== OsJ_02684 Protein kinase domain-containing protein in Oryza sativa ==

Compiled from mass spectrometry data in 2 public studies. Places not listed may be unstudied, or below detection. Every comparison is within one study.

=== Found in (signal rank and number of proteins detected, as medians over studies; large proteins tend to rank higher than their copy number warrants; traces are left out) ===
seed [#960 of 6000 (1 study)]
leaf [#3100 of 7700 (2 studies, 2500 to 3700)]

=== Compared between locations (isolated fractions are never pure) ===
Oryza sativa | seed vs leaf | 3.7x higher (n=3)